## Homo sapiens IAH1 (Isoamyl acetate-hydrolyzing esterase 1 homolog) [Q2TAA2] (entries 1 to 215 of 647)

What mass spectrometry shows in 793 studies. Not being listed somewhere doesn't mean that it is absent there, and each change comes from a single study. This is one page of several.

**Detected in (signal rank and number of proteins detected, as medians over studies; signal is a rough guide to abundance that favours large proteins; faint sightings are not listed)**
mature monocyte-derived dendritic cells (Homo sapiens with human herpesvirus 2) | #380 of 3800 (1 study)
articular chondrocytes | #820 of 7200 (1 study)
B cells | #450 of 2000 (1 study)
interventricular septum | #750 of 5400 (1 study)
right ventricle myocardium | #540 of 2600 (1 study)
carotid artery | #520 of 2200 (1 study)
mural thrombus | #480 of 1700 (1 study)
monocyte-derived mature dendritic cells (Homo sapiens with Human alphaherpesvirus 2) | #750 of 3900 (1 study)
prefrontal cortex | #520 of 1600 (3 studies, 310 to 3600)
Merkel cell carcinoma xenograft tumor (Homo sapiens with Mus musculus) | #1300 of 11000 (1 study)
choroid plexus organoids | #1000 of 6300 (1 study)
infrarenal aorta | #660 of 2300 (1 study)
synovial fibroblasts | #1100 of 6000 (1 study)
kidney tubules | #1000 of 5000 (1 study)
QH cells | #880 of 3500 (1 study)
cultured adipocytes | #1200 of 6000 (1 study)
A549 cells (Homo sapiens with Influenza B virus) | #1200 of 5300 (1 study)
leukemic stem/progenitor cells | #1400 of 7800 (1 study)
left ventricle | #1100 of 5000 (5 studies, 960 to 2300)
dermal interstitial fluid | #580 of 1300 (1 study)
frontal cortex | #1100 of 4100 (3 studies, 920 to 1500)
subcutaneous adipose tissue | #1000 of 3900 (3 studies, 910 to 1600)
prostate cancer organoids | #1400 of 7100 (1 study)
heart left ventricle | #1200 of 5500 (3 studies, 770 to 1200)
myocardium | #1300 of 6000 (1 study)
gingival fibroblasts (Homo sapiens with Human alphaherpesvirus 1) | #1200 of 5200 (1 study)
left atrium | #1200 of 5300 (1 study)
VCaP cells | #1400 of 6300 (2 studies, 1200 to 1600)
HFFF-TERT fibroblasts (Homo sapiens with human cytomegalovirus) | #1300 of 5800 (1 study)
mobilized peripheral blood CD34+ cells | #1600 of 8300 (1 study)
red blood cells | #520 of 880 (2 studies, 470 to 580)
colorectal cancer organoid cells | #1200 of 4700 (2 studies, 940 to 1500)
2-cell embryo | #1400 of 6100 (1 study)
iPSC-derived endothelial cells | #1500 of 6700 (1 study)
thyroid | #800 of 1900 (1 study)
diffuse intrinsic pontine glioma cells | #930 of 2600 (1 study)
epithelial cells | #970 of 2900 (1 study)
dental pulp stem cells | #1200 of 4400 (1 study)
endometrium | #1200 of 4000 (1 study)
intestinal epithelial cell monolayers | #1400 of 5500 (1 study)
differentiated neural progenitor cells | #1400 of 5900 (1 study)
OE33 cells | #1100 of 3700 (1 study)
heart | #1200 of 4200 (3 studies, 1100 to 2500)
skeletal muscle myotubes | #1100 of 3400 (2 studies, 700 to 1500)
HMC3 cells | #1700 of 8200 (1 study)
iPSC-derived midbrain dopaminergic neurons | #1600 of 6800 (2 studies, 1400 to 1700)
CD3+ T cells | #1100 of 3100 (1 study)
CD4+ CAR-T cells | #1400 of 5100 (1 study)
naive T cells | #1400 of 5400 (1 study)
urinary bladder | #1300 of 4600 (1 study)
bone marrow mesenchymal stromal cells | #1400 of 4800 (2 studies, 1100 to 1700)
sural nerve | #600 of 920 (1 study)
CD8+ CAR-T cells | #1600 of 6400 (1 study)
NCI-H2030 cells | #1500 of 5600 (2 studies, 1300 to 1700)
memory T cells | #1500 of 5500 (1 study)
T cells | #1000 of 2500 (2 studies, 480 to 1500)
medulloblastoma | #1800 of 7700 (2 studies, 1500 to 2000)
CD4+ T cells | #1800 of 7700 (3 studies, 1400 to 5200)
MDA-MB-436 cells | #820 of 1600 (1 study)
dental pulp | #600 of 870 (1 study)
dermal fibroblasts | #1500 of 5300 (6 studies, 140 to 3500)
conventional CD4+ T cells | #1100 of 3000 (1 study)
MRC-5 cells | #1400 of 4700 (2 studies, 940 to 1900)
CD4+CCR6+ T cells | #1500 of 5000 (1 study)
skin organoid epidermis | #1800 of 7100 (1 study)
organotypic epidermis | #1700 of 6700 (1 study)
OMM2.5 cells | #1200 of 3400 (1 study)
cartilage chondrocytes | #1200 of 3100 (1 study)
skull bone marrow | #1400 of 4300 (1 study)
dorsolateral prefrontal cortex | #1100 of 2800 (1 study)
ReN-derived astrocytes | #1000 of 2300 (1 study)
mitral valve | #1200 of 3000 (1 study)
left ventricle myocardium | #1100 of 2700 (2 studies, 570 to 1700)
differentiated neurons | #1200 of 3200 (1 study)
bone marrow plasma cells | #1500 of 4900 (2 studies, 1200 to 1800)
glioblastoma cells | #1900 of 7200 (3 studies, 840 to 2700)
right atrium | #1600 of 5200 (2 studies, 1200 to 1900)
BJ-5ta cells | #1800 of 6400 (1 study)
CD8+ T cell clones | #1200 of 2800 (1 study)
regulatory T cells | #1200 of 3100 (1 study)
pancreatic cancer cell lines | #1300 of 3500 (1 study)
intestinal organoid monolayers (Homo sapiens with microbial community) | #1700 of 6300 (1 study)
air-liquid interface bronchial epithelial cultures (Homo sapiens with Rhinovirus C) | #960 of 1900 (1 study)
microglia | #1900 of 7200 (1 study)
naive B cells | #1300 of 3300 (2 studies, 500 to 2000)
prostate | #1500 of 4700 (2 studies, 1100 to 1900)
pancreatic tumor | #2000 of 8200 (2 studies, 1800 to 2300)
white matter | #1600 of 5200 (2 studies, 1300 to 2000)
cardiac organoids | #1800 of 6600 (1 study)
bronchoalveolar lavage fluid | #1300 of 3200 (2 studies, 1100 to 1400)
MCF7-TR cells | #1300 of 3100 (1 study)
AML cells | #1800 of 6000 (3 studies, 1600 to 3700)
skin | #1400 of 3700 (7 studies, 510 to 2900)
pelvis | #1700 of 5400 (1 study)
mature monocyte-derived dendritic cells | #1400 of 3800 (1 study)
germinal vesicle oocytes | #1800 of 6000 (1 study)
iris | #1200 of 2800 (1 study)
medulloblastoma tumor | #2100 of 8300 (1 study)
rectal cancer | #1500 of 4000 (1 study)
liver spheroids | #1800 of 5900 (1 study)
chronic lymphocytic leukemia cells | #1400 of 3800 (3 studies, 780 to 1500)
prostate cancer cells | #2300 of 9600 (1 study)
LNCaP cells | #1900 of 6400 (4 studies, 1500 to 2300)
PSN1 cells | #2200 of 8900 (1 study)
amygdala | #970 of 1700 (1 study)
SK-N-SH cells (Homo sapiens with Severe acute respiratory syndrome coronavirus 2) | #1600 of 4600 (1 study)
cerebral cortex | #1800 of 5500 (4 studies, 1500 to 2100)
mammary xenograft tumor (Homo sapiens with Mus musculus) | #2100 of 8100 (1 study)
anterior lens capsule | #1800 of 5500 (1 study)
HepaRG cells | #1100 of 2200 (3 studies, 1100 to 1200)
neuroepithelial stem cells | #1400 of 3200 (1 study)
Tig120 fibroblasts | #1400 of 3500 (1 study)
femoral artery | #1500 of 3600 (1 study)
pancreas | #1900 of 6200 (3 studies, 1700 to 3700)
kidney tubulointerstitium | #2000 of 6800 (1 study)
lung | #1800 of 5300 (6 studies, 1200 to 2700)
ovarian tumor | #2100 of 7300 (3 studies, 1900 to 2600)
KGN cells | #1600 of 4100 (3 studies, 1300 to 1600)
T47D cells | #1600 of 4300 (4 studies, 1500 to 2200)
peripheral blood mononuclear cells | #1900 of 5900 (5 studies, 740 to 2700)
blood neutrophils | #1600 of 4000 (6 studies, 640 to 2500)
22Rv1 cells | #1800 of 5600 (6 studies, 470 to 5000)
meningioma | #1100 of 2100 (1 study)
thyroid gland | #1600 of 4100 (2 studies, 1300 to 1900)
vertebra | #1900 of 5700 (1 study)
skin tumor | #2000 of 6500 (1 study)
RPE1 cells | #1700 of 4600 (3 studies, 1500 to 2700)
thoracic aorta | #2100 of 6800 (1 study)
iPSC-derived cardiomyocytes | #2000 of 6200 (3 studies, 1000 to 3300)
perirhinal cortex | #1700 of 4900 (1 study)
left atrial appendage | #1200 of 2200 (1 study)
patient-derived glioblastoma cells | #1600 of 4100 (1 study)
meibomian gland carcinoma cells | #1500 of 3800 (1 study)
intervertebral disc | #940 of 1400 (1 study)
AML blasts | #1900 of 5800 (2 studies, 1800 to 2000)
MKL-1 cells (Homo sapiens with Merkel cell polyomavirus) | #1600 of 3900 (1 study)
ovary | #1500 of 3600 (2 studies, 1100 to 2000)
visceral adipose tissue | #1100 of 1900 (2 studies, 850 to 1400)
skeletal muscle | #1200 of 2400 (11 studies, middle half 1100 to 1300)
MCF-7 cells | #2000 of 5900 (23 studies, middle half 1600 to 2700)
pelvis bone marrow | #1900 of 5500 (1 study)
tumor pericytes | #1900 of 5600 (1 study)
hippocampal graft (Homo sapiens with Mus musculus) | #2200 of 7600 (1 study)
liver metastasis | #2200 of 7000 (1 study)
MRC-5 cells (Homo sapiens with Simian adenovirus Y25 with Severe acute respiratory syndrome coronavirus 2) | #2000 of 5900 (1 study)
outer annulus fibrosus | #1000 of 1500 (1 study)
brown adipocytes | #1400 of 3100 (1 study)
paraganglioma | #1500 of 3500 (1 study)
H292 cells | #1100 of 1700 (1 study)
skin mast cells | #1400 of 2900 (1 study)
monocyte-derived mature dendritic cells | #1600 of 3900 (1 study)
HPAF-II cells | #1100 of 1900 (1 study)
oocytes | #1200 of 1900 (1 study)
pancreatic neuroendocrine neoplasm | #2200 of 7000 (1 study)
MCF10A cells | #2100 of 6300 (7 studies, 1500 to 3600)
myotubes | #1800 of 4800 (1 study)
SW1463 cells | #2500 of 8600 (1 study)
cardiac fibroblasts | #1500 of 3200 (2 studies, 1400 to 1600)
tumor interstitial fluid | #1300 of 2200 (1 study)
olfactory bulb | #1400 of 2700 (1 study)
endothelial colony forming cells | #2400 of 8300 (1 study)
metastatic tumor | #1200 of 2100 (1 study)
LGG275 astrocytoma cells | #2000 of 5300 (1 study)
primary hepatocytes | #2000 of 5400 (2 studies, 1600 to 2400)
skull | #1900 of 5100 (1 study)
foreskin fibroblasts | #1900 of 5100 (2 studies, 1600 to 2200)
colon mucosa | #1500 of 3300 (3 studies, 1300 to 2100)
cerebellum | #1600 of 3300 (3 studies, 1100 to 1800)
monocyte-derived mature dendritic cells (Homo sapiens with Human alphaherpesvirus 1) | #1700 of 3900 (1 study)
mature monocyte-derived dendritic cells (Homo sapiens with human herpesvirus 1) | #1700 of 3800 (1 study)
hTERT RPE-1 cells | #2300 of 7100 (3 studies, 2000 to 4100)
Kasumi-1 cells | #1800 of 4200 (1 study)
pancreatic ductal adenocarcinoma xenograft (Homo sapiens with Mus musculus) | #1500 of 2800 (1 study)
pancreatic islets | #2300 of 6900 (1 study)
aortic valve | #1700 of 3800 (1 study)
Panc-1 cells | #2300 of 6600 (5 studies, 1300 to 5100)
liver | #1900 of 4800 (16 studies, middle half 1500 to 2300)
dentate gyrus | #1900 of 4900 (1 study)
colorectal tumor | #2000 of 5100 (4 studies, 1400 to 2500)
THP-1 cells (Homo sapiens with Mycobacterium marinum) | #1500 of 3100 (1 study)
peripheral blood AML blasts | #2100 of 5500 (1 study)
SaOS-2 cells | #2100 of 5400 (2 studies, 1900 to 2300)
RCC4 cells | #2200 of 6300 (1 study)
DU145 cells | #2200 of 6200 (2 studies, 1900 to 2500)
DAOY cells | #2400 of 7000 (1 study)
bone marrow stromal stem cells | #1700 of 3700 (1 study)
CA1 region of hippocampus | #2100 of 5300 (1 study)
high-grade glioma | #1900 of 4600 (1 study)
PeTa cells | #1700 of 3700 (1 study)
peripheral blood leukemia cells | #2100 of 5600 (3 studies, 1900 to 2200)
Hs 578T cells | #2100 of 5500 (1 study)
brain | #2200 of 5700 (2 studies, 1800 to 2500)
HCA2 fibroblasts | #1300 of 2000 (1 study)
HCC1937 cells | #1800 of 4100 (1 study)
EBC-1 cells | #2000 of 5000 (2 studies, 1800 to 2200)
cancer-associated fibroblasts | #2400 of 6700 (2 studies, 2100 to 2600)
skin fibroblasts | #1900 of 4400 (7 studies, 220 to 2600)
breast tumor | #2000 of 4800 (2 studies)
exocrine pancreas | #2200 of 5800 (2 studies, 1700 to 2700)
pancreatic stroma | #2100 of 5300 (1 study)
SH-SY5Y cells | #2500 of 7500 (13 studies, middle half 2200 to 2800)
meninges | #1500 of 2800 (2 studies, 1200 to 1800)
lung adenocarcinoma cells | #2500 of 7100 (2 studies, 2200 to 2700)
A549-ACE2 cells (Homo sapiens with Severe acute respiratory syndrome-related coronavirus) | #2200 of 5700 (1 study)
macrophages | #1800 of 3900 (1 study)
BJ fibroblasts | #1500 of 2500 (1 study)
kidney cortex | #2000 of 4600 (2 studies)
uterine fluid | #1500 of 2400 (1 study)
olfactory neuroepithelial cells | #1600 of 2900 (1 study)
lung tumor | #2000 of 4700 (3 studies, 1500 to 2300)
A549 cells (Homo sapiens with Human adenovirus C serotype 5) | #2200 of 5600 (1 study)
HFF-1 cells (Homo sapiens with Monkeypox virus) | #1600 of 3000 (1 study)
retinal pigment epithelium | #2500 of 7100 (1 study)
melanoma | #2500 of 7300 (3 studies, 1500 to 3100)
bone marrow mesenchymal progenitor cells | #1700 of 3500 (1 study)